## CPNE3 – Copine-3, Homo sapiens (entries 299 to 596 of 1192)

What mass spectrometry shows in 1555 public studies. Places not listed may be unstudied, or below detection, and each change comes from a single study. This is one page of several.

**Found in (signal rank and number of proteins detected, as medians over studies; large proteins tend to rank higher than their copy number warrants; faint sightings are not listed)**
* middle temporal gyrus | rank 620 of 3200 (1 study)
* PSN1 cells | rank 1000 of 8900 (1 study)
* OECM-1 cells | rank 900 of 6700 (1 study)
* SW1990 cells | rank 920 of 7000 (1 study)
* left atrial appendage | rank 520 of 2200 (1 study)
* SK-MEL-28 cells | rank 920 of 7000 (2 studies, 760 to 1100)
* SaOS-2 cells | rank 810 of 5400 (2 studies, 520 to 1100)
* bile | rank 500 of 2000 (2 studies, 500 to 510)
* SUM159PT cells | rank 830 of 5600 (6 studies, 650 to 1100)
* microglia | rank 950 of 7200 (1 study)
* triple-negative breast cancer cells | rank 530 of 2300 (1 study)
* transplanted colon organoids | rank 760 of 4700 (1 study)
* SK-N-SH cells (Homo sapiens with Severe acute respiratory syndrome coronavirus 2) | rank 760 of 4600 (1 study)
* olfactory bulb | rank 620 of 3000 (2 studies, 420 to 810)
* pericytes (Homo sapiens with Human immunodeficiency virus 1 with Severe acute respiratory syndrome coronavirus 2) | rank 900 of 6500 (1 study)
* CD3+ T cells | rank 620 of 3100 (1 study)
* tonsil | rank 670 of 3600 (2 studies, 350 to 1000)
* frontal lobe | rank 610 of 3000 (1 study)
* ARPE-19 cells | rank 910 of 6600 (2 studies, 910 to 920)
* neural stem cells | rank 1000 of 8400 (2 studies, 820 to 1200)
* high-grade glioma | rank 660 of 3500 (2 studies, 660 to 670)
* HEK293T cells (Homo sapiens with Severe acute respiratory syndrome coronavirus 2) | rank 820 of 5200 (1 study)
* trophectoderm-like cells | rank 1100 of 8600 (1 study)
* OCI-Ly1 cells | rank 1000 of 7900 (1 study)
* small airway | rank 580 of 2600 (1 study)
* iPSC-derived midbrain progenitor cells | rank 930 of 6700 (1 study)
* SD-1 cells | rank 870 of 5700 (1 study)
* tumor pericytes | rank 860 of 5600 (1 study)
* Caco-2 cells | rank 770 of 4500 (7 studies, 580 to 4100)
* pancreatic cancer cell lines | rank 680 of 3500 (1 study)
* right ventricle myocardium | rank 590 of 2600 (1 study)
* NCI-H929 cells | rank 1100 of 8500 (1 study)
* RERF-LC-KJ cells | rank 660 of 3300 (1 study)
* SW480 cells | rank 950 of 6700 (8 studies, middle half 770 to 1000)
* myospheres | rank 570 of 2500 (1 study)
* ovarian carcinoma | rank 770 of 4400 (1 study)
* cancer-associated fibroblasts | rank 950 of 6700 (2 studies, 530 to 1400)
* RPE1 cells | rank 640 of 3000 (5 studies, 380 to 1100)
* Ewing sarcoma cells | rank 990 of 7300 (1 study)
* interventricular septum | rank 860 of 5400 (1 study)
* visceral adipose tissue | rank 560 of 2300 (3 studies, 420 to 690)
* honeycomb cyst airway | rank 700 of 3500 (1 study)
* OCI-AML5 cells | rank 900 of 5900 (1 study)
* SW480 and SW620 cells | rank 710 of 3700 (1 study)
* T24 cells | rank 780 of 4400 (4 studies, 270 to 1400)
* exocrine pancreas parenchyma | rank 580 of 2500 (1 study)
* CD34+ bone marrow cells | rank 750 of 4100 (1 study)
* HFFF-TERT fibroblasts | rank 980 of 6900 (2 studies, 720 to 1200)
* conventional CD4+ T cells | rank 640 of 3000 (1 study)
* breast lobules | rank 350 of 900 (1 study)
* air-liquid interface bronchial epithelial cultures (Homo sapiens with Rhinovirus C) | rank 520 of 1900 (1 study)
* colorectal tumor | rank 750 of 4000 (5 studies, 580 to 1400)
* Mast97 cells | rank 1100 of 8700 (1 study)
* Panc-1 cells | rank 910 of 5900 (7 studies, 620 to 1100)
* NCI-H838 cells | rank 670 of 3100 (1 study)
* cerebral organoids | rank 900 of 5700 (8 studies, middle half 760 to 1300)
* HFFF-TERT fibroblasts (Homo sapiens with Vaccinia virus) | rank 990 of 6900 (2 studies, 770 to 1200)
* midbrain organoids | rank 790 of 4400 (2 studies, 410 to 1200)
* H1688 cells | rank 560 of 2200 (1 study)
* pericytes (Homo sapiens with Severe acute respiratory syndrome coronavirus 2) | rank 960 of 6500 (1 study)
* QH cells | rank 710 of 3500 (1 study)
* A549-ACE2 cells | rank 900 of 5700 (3 studies, 760 to 1300)
* Huh7 cells (Homo sapiens with Dengue virus) | rank 510 of 1800 (1 study)
* macrophages | rank 720 of 3600 (2 studies, 370 to 1100)
* iPSC-derived neuronal cells | rank 1000 of 7600 (1 study)
* urinary bladder | rank 670 of 3100 (2 studies, 440 to 890)
* H226 cells | rank 680 of 3100 (1 study)
* neural progenitor cells | rank 910 of 5700 (5 studies, 780 to 1300)
* brain | rank 820 of 4700 (5 studies, 290 to 1400)
* BE(2)-C cells | rank 890 of 5400 (2 studies, 720 to 1100)
* synovial fibroblasts | rank 770 of 4100 (2 studies, 690 to 860)
* cardiac microtissue | rank 700 of 3300 (1 study)
* skin | rank 650 of 2900 (11 studies, middle half 420 to 700)
* mural thrombus | rank 500 of 1700 (1 study)
* SK-N-BE(2)-C cells | rank 830 of 4700 (1 study)
* UPMM2 cells | rank 660 of 3000 (1 study)
* EA.hy926 cells | rank 1100 of 7900 (2 studies, 960 to 1200)
* keratinocytes | rank 770 of 4000 (5 studies, 580 to 810)
* SK-N-BE(2) cells | rank 980 of 6600 (2 studies, 690 to 1300)
* H4 cells | rank 870 of 5100 (1 study)
* SU.86.86 cells | rank 1100 of 7900 (1 study)
* LUHMES cells | rank 840 of 4700 (2 studies, 620 to 1000)
* H1975 cells | rank 670 of 3000 (1 study)
* A549 cells (Homo sapiens with Severe acute respiratory syndrome coronavirus 2) | rank 780 of 4100 (4 studies, 540 to 860)
* MDA-MB-231 cells | rank 800 of 4300 (38 studies, middle half 640 to 960)
* colon | rank 800 of 4300 (9 studies, middle half 740 to 1000)
* mesenchymal stem cells | rank 850 of 4800 (4 studies, 640 to 1900)
* double-positive cells | rank 930 of 5800 (1 study)
* MDA-MB-415 cells | rank 780 of 4000 (1 study)
* GAMG cells | rank 1000 of 7000 (2 studies, 1000 to 1100)
* RS4;11 cells | rank 940 of 5800 (1 study)
* LNCaP-abl cells | rank 540 of 1900 (1 study)
* lentoid bodies | rank 1200 of 8700 (1 study)
* sensorimotor cortex | rank 700 of 3200 (1 study)
* HD-MB03 cells | rank 820 of 4300 (2 studies, 730 to 910)
* SiHa cells (Homo sapiens with Human papillomavirus type 16) | rank 780 of 3900 (1 study)
* primary hepatocytes | rank 880 of 4900 (3 studies, 830 to 1400)
* liver | rank 850 of 4700 (21 studies, middle half 760 to 1000)
* NB1 cells | rank 1100 of 8300 (2 studies, 930 to 1400)
* SW1710 cells | rank 630 of 2500 (1 study)
* stem cell-derived cardiomyocyte aggregates | rank 790 of 4000 (1 study)
* PL45 cells | rank 630 of 2500 (1 study)
* bone marrow | rank 780 of 3800 (2 studies)
* LN-229 cells | rank 680 of 2900 (1 study)
* exocrine pancreas | rank 970 of 5800 (2 studies, 590 to 1300)
* LPS141 cells | rank 1000 of 6600 (1 study)
* A549-ACE2 cells (Homo sapiens with Severe acute respiratory syndrome-related coronavirus) | rank 960 of 5700 (1 study)
* CD34+ hematopoietic stem/progenitor cells | rank 1100 of 7000 (1 study)
* colorectal cancer organoids | rank 870 of 4600 (4 studies, 270 to 1400)
* dermal fibroblasts | rank 960 of 5700 (9 studies, middle half 820 to 1100)
* OE33 cells | rank 860 of 4600 (2 studies, 490 to 1200)
* KYSE-270 cells | rank 1200 of 8300 (1 study)
* saliva | rank 360 of 770 (5 studies, 290 to 440)
* Expi293F cells | rank 750 of 3400 (1 study)
* glomerulus | rank 480 of 1400 (4 studies, 360 to 530)
* neural stem cell spheroids | rank 660 of 2600 (1 study)
* AML blasts | rank 980 of 5800 (2 studies, 790 to 1200)
* jejunal mucosa | rank 1000 of 6400 (1 study)
* T47D cells | rank 840 of 4300 (8 studies, middle half 520 to 930)
* stem cell-derived islets | rank 890 of 4700 (1 study)
* epithelium overlying fibroblastic foci | rank 650 of 2500 (1 study)
* mature scar | rank 490 of 1400 (1 study)
* stool | rank 250 of 370 (1 study)
* HT-29 cells | rank 1100 of 7500 (5 studies, 500 to 1200)
* dermal microvascular endothelial cells | rank 1100 of 6700 (2 studies, 880 to 1200)
* paraganglioma | rank 770 of 3500 (1 study)
* lung adenocarcinoma cells | rank 1100 of 7100 (2 studies, 360 to 1800)
* colon organoids | rank 760 of 3300 (3 studies, 590 to 1200)
* 2102Ep cells | rank 740 of 3200 (1 study)
* iPSC-derived astrocytes (Homo sapiens with JC polyomavirus) | rank 1100 of 7600 (1 study)
* Hs 766T cells | rank 680 of 2700 (1 study)
* 786-O cells | rank 530 of 1600 (1 study)
* BEAS-2B cells | rank 940 of 5100 (2 studies, 490 to 1400)
* fibroblasts | rank 1000 of 5700 (6 studies, 580 to 2300)
* lung microvascular endothelial cells | rank 890 of 4600 (1 study)
* olfactory neuroepithelial cells | rank 720 of 2900 (1 study)
* sonicate fluid | rank 690 of 2700 (1 study)
* adipocytes | rank 810 of 3700 (2 studies, 700 to 920)
* fibroblastic foci | rank 590 of 2000 (2 studies, 530 to 660)
* hepatocytes | rank 790 of 3500 (7 studies, 660 to 1200)
* Huh7 xenograft tumor (Homo sapiens with Mus musculus) | rank 880 of 4400 (1 study)
* skin fibroblasts | rank 850 of 4100 (9 studies, middle half 600 to 1100)
* lung alveoli | rank 550 of 1700 (1 study)
* myoblasts (Homo sapiens with Zika virus) | rank 770 of 3300 (1 study)
* heart | rank 700 of 2800 (5 studies, 560 to 1100)
* peripheral blood mononuclear cells | rank 1000 of 5900 (5 studies, 840 to 1300)
* bone marrow plasma cells | rank 940 of 4900 (2 studies, 740 to 1200)
* surgical drain fluid | rank 550 of 1700 (1 study)
* jejunal enterocytes | rank 1100 of 6200 (1 study)
* HMC3 cells | rank 1200 of 8200 (1 study)
* drain fluid | rank 520 of 1500 (1 study)
* A549-ACE2 cells (Homo sapiens with Severe acute respiratory syndrome coronavirus 2) | rank 1000 of 5700 (3 studies, 750 to 1100)
* granulosa cells | rank 850 of 4000 (4 studies, 780 to 2200)
* H4 neuroglioma cells | rank 800 of 3500 (1 study)
* substantia nigra | rank 940 of 4800 (3 studies, 710 to 1700)
* fibroblasts (Homo sapiens with human cytomegalovirus) | rank 1100 of 6600 (1 study)
* prostate | rank 680 of 2500 (3 studies, 470 to 970)
* HUVEC | rank 1100 of 6300 (6 studies, 730 to 1500)
* uterosacral ligament | rank 400 of 870 (1 study)
* MDA-MB-468 cells | rank 1000 of 5600 (5 studies, 890 to 1500)
* monocytes (Homo sapiens with Zika virus) | rank 730 of 2800 (1 study)
* heart left ventricle | rank 760 of 3100 (5 studies, 280 to 1200)
* KGN cells | rank 880 of 4100 (3 studies, 800 to 1200)
* gastric tumor tissue | rank 530 of 1500 (1 study)
* regulatory T cells | rank 770 of 3100 (1 study)
* iPSC-derived astrocytes | rank 1100 of 6800 (4 studies, 580 to 2600)
* Burkitt lymphoma tumor | rank 960 of 4900 (1 study)
* kidney cortex | rank 940 of 4600 (2 studies, 810 to 1100)
* HPAC cells | rank 910 of 4300 (2 studies, 530 to 1300)
* MRC-5 cells | rank 950 of 4700 (2 studies, 760 to 1100)
* thyroid gland | rank 890 of 4100 (2 studies, 750 to 1000)
* HCT-15 cells | rank 1100 of 5900 (2 studies, 560 to 1600)
* CaOV3 cells | rank 990 of 5000 (1 study)
* LX-2 cells | rank 1200 of 7300 (2 studies, 1000 to 1300)
* urothelial tumoroids | rank 860 of 3800 (1 study)
* Huh7 cells (Homo sapiens with Poliovirus) | rank 590 of 1800 (1 study)
* brown adipocytes | rank 770 of 3100 (1 study)
* bronchial epithelial cells (Homo sapiens with Severe acute respiratory syndrome-related coronavirus) | rank 1000 of 5400 (1 study)
* bronchial epithelial cells (Homo sapiens with Severe acute respiratory syndrome coronavirus 2) | rank 1000 of 5400 (1 study)
* 22Rv1 cells | rank 1000 of 5100 (9 studies, middle half 910 to 1700)
* KM12L4a cells | rank 1100 of 5600 (1 study)
* RD cells (Homo sapiens with Enterovirus A71) | rank 720 of 2600 (1 study)
* WI-38 cells | rank 710 of 2500 (1 study)
* alveoli | rank 530 of 1400 (1 study)
* aortic endothelial cells | rank 1100 of 6100 (2 studies, 800 to 1400)
* glioblastoma cells | rank 850 of 3600 (7 studies, 470 to 1000)
* mobilized peripheral blood CD34+ cells | rank 1300 of 8300 (1 study)
* colon mucosa | rank 810 of 3300 (3 studies, 720 to 1000)
* BT40 cells | rank 970 of 4600 (1 study)
* cardiac organoids | rank 1000 of 5200 (2 studies, 960 to 1100)
* intestinal organoid monolayers (Homo sapiens with microbial community) | rank 1100 of 6300 (1 study)
* HFF-1 cells (Homo sapiens with Human betaherpesvirus 5) | rank 1000 of 5100 (1 study)
* HepG2 cells | rank 1100 of 5800 (21 studies, middle half 990 to 1500)
* HSC-6 cells | rank 810 of 3200 (1 study)
* MRC-5 cells (Homo sapiens with Simian adenovirus Y25 with Severe acute respiratory syndrome coronavirus 2) | rank 1100 of 5900 (1 study)
* HFF-1 cells | rank 980 of 4700 (4 studies, 800 to 1100)
* aortic smooth muscle cells | rank 1000 of 5300 (1 study)
* H460 cells | rank 1200 of 6500 (1 study)
* HepaRG cells | rank 680 of 2200 (3 studies, 490 to 840)
* HFFF2 cells | rank 1200 of 6700 (1 study)
* tear fluid | rank 750 of 2700 (6 studies, 450 to 1200)
* Panc 10.05 cells | rank 1100 of 5500 (1 study)
* pancreas | rank 870 of 3600 (6 studies, 660 to 1200)
* HFFF-TERT fibroblasts (Homo sapiens with Human betaherpesvirus 5) | rank 1200 of 7000 (2 studies, 850 to 1600)
* iPSC-derived cardiomyocytes | rank 1000 of 4600 (8 studies, middle half 860 to 1200)
* Merkel cell carcinoma xenograft tumor (Homo sapiens with Mus musculus) | rank 1500 of 11000 (1 study)
* tubulointerstitium | rank 530 of 1300 (1 study)
* HPAF-II cells | rank 910 of 3800 (2 studies, 870 to 950)
* iPSC-derived cardiac cells | rank 1200 of 6800 (1 study)
* cerebellum | rank 900 of 3700 (5 studies, 490 to 1100)
* low-grade serous ovarian carcinoma cell lines | rank 1100 of 5500 (1 study)
* ocular surface | rank 590 of 1600 (1 study)
* ileum | rank 880 of 3500 (1 study)
* K562 cells | rank 1200 of 6000 (22 studies, middle half 930 to 1400)
* COR-L24 cells | rank 1400 of 8500 (1 study)
* fibroblasts (Homo sapiens with Murine respirovirus) | rank 1300 of 7300 (1 study)
* Huh7 cells (Homo sapiens with Severe acute respiratory syndrome coronavirus 2) | rank 1100 of 5900 (2 studies, 740 to 1500)
* feces | rank 370 of 610 (1 study)
* TIG-3 cells | rank 1200 of 6700 (1 study)
* Calu-3 cells (Homo sapiens with Severe acute respiratory syndrome coronavirus 2) | rank 1300 of 7400 (4 studies, 730 to 2200)
* A1847 cells | rank 990 of 4400 (1 study)
* JSQ-3 cells | rank 850 of 3300 (1 study)
* AML cells | rank 1100 of 5800 (4 studies, 900 to 2800)
* distal colon | rank 590 of 1600 (1 study)
* RH36 cells | rank 980 of 4300 (1 study)
* cortical plate | rank 760 of 2600 (1 study)
* SEM cells | rank 1400 of 8100 (1 study)
* OKF6/TERT1 cells | rank 960 of 4100 (1 study)
* mesangial cells | rank 1200 of 6800 (1 study)
* thymus | rank 830 of 3100 (1 study)
* cardiac fibroblasts | rank 850 of 3200 (2 studies, 760 to 940)
* VM-Cub-1 cells | rank 740 of 2400 (1 study)
* Huh7 cells (Homo sapiens with Zika virus) | rank 640 of 1800 (1 study)
* epiretinal membrane | rank 510 of 1200 (1 study)
* proximal colon | rank 590 of 1600 (1 study)
* embryoid bodies | rank 1300 of 7200 (1 study)
* appendix | rank 680 of 2000 (1 study)
* Caki-1 cells | rank 630 of 1700 (2 studies, 440 to 820)
* brain microvascular endothelial cells | rank 1100 of 4900 (5 studies, 970 to 1900)
* blood platelets | rank 770 of 2600 (4 studies, 750 to 1400)
* chronic lymphocytic leukemia cells | rank 940 of 3800 (3 studies, 550 to 1000)
* urothelial cells | rank 1300 of 7500 (1 study)
* CHME3 cells | rank 940 of 3800 (1 study)
* bone marrow mesenchymal stromal cells | rank 1100 of 4800 (2 studies, 890 to 1200)
* iPSC-derived macrophages | rank 1000 of 4500 (4 studies, 780 to 1300)
* HMy2.C1R cells | rank 1400 of 7700 (1 study)
* BT-20 cells | rank 1200 of 6000 (2 studies, 1100 to 1300)
* embryonic stem cells | rank 1300 of 7200 (5 studies, 970 to 3200)
* frontal cortex | rank 970 of 3900 (4 studies, 580 to 1500)
* terminal ileum | rank 600 of 1500 (1 study)
* AsPC-1 cells | rank 980 of 4000 (3 studies, 940 to 1500)
* Huh7 cells | rank 1300 of 6900 (13 studies, middle half 590 to 1700)
* hippocampal graft (Homo sapiens with Mus musculus) | rank 1400 of 7600 (1 study)
* T cells | rank 950 of 3700 (7 studies, 670 to 1500)
* urothelial cells (Homo sapiens with BK polyomavirus) | rank 1400 of 7500 (1 study)
* iPSC-derived neural cells | rank 1400 of 8300 (1 study)
* WM-266-4 cells | rank 780 of 2500 (1 study)
* A2780 cells | rank 1300 of 7300 (3 studies, 800 to 1500)
* H292 cells | rank 650 of 1700 (1 study)
* HCC38 cells | rank 490 of 960 (1 study)
* HFE145 cells | rank 780 of 2400 (1 study)
* OMM2.3 cells | rank 910 of 3300 (1 study)
* iPS cells | rank 990 of 3800 (4 studies, 690 to 1300)
* induced regulatory T cells | rank 950 of 3500 (1 study)
* MKN cells | rank 760 of 2200 (1 study)
* right atrial appendage | rank 1000 of 3900 (1 study)
* mitral valve | rank 880 of 3000 (1 study)
* pancreatic neuroendocrine neoplasm | rank 1300 of 7000 (1 study)
* kidney | rank 960 of 3600 (6 studies, 630 to 1200)
* naive B cells | rank 930 of 3300 (2 studies, 920 to 940)
* OMM2.5 cells | rank 940 of 3400 (1 study)
* 143B cells | rank 1100 of 4500 (1 study)
* red blood cells | rank 490 of 930 (1 study)
* metastatic tumor | rank 740 of 2100 (1 study)
* MOLM-13 cells | rank 1100 of 4800 (4 studies, 690 to 2600)
* iPSC-derived neurons | rank 1300 of 6800 (6 studies, 860 to 1600)
* tumor interstitial fluid | rank 770 of 2200 (1 study)
* endothelial colony forming cells | rank 1500 of 8300 (1 study)
* meningioma | rank 760 of 2100 (1 study)
* CD8+ T cells | rank 800 of 2400 (4 studies, 540 to 830)
* CD8+ CAR-T cells | rank 1300 of 6400 (1 study)
* activated CD4+ T cells | rank 970 of 3400 (1 study)
* brain endothelial cells | rank 1500 of 8500 (1 study)
* urothelial tumor cells | rank 1000 of 3700 (1 study)
* urine | rank 760 of 2100 (6 studies, 460 to 1400)
* iPSC-derived cortical neurons | rank 1200 of 5500 (2 studies, 1200 to 1300)
* parietal cortex | rank 1000 of 3700 (1 study)
* Huh1 cells | rank 1300 of 5900 (2 studies)
* bone marrow leukemic blasts | rank 780 of 2200 (1 study)
* MM.1S cells | rank 1300 of 5900 (7 studies, 1000 to 1800)
* cultured breast cell line | rank 1400 of 6900 (1 study)
* patient-derived glioblastoma cells | rank 1100 of 4100 (1 study)
* SK-HEP-1 cells | rank 1000 of 3600 (1 study)
* neurons | rank 1300 of 5800 (1 study)
* induced pluripotent stem cells | rank 1400 of 7000 (20 studies, middle half 1000 to 1700)
* adipose-derived stem cells | rank 930 of 3100 (1 study)
* medulla-derived Silk-Ovarioids | rank 410 of 580 (1 study)
* Jurkat cells | rank 1300 of 6300 (16 studies, middle half 1200 to 1600)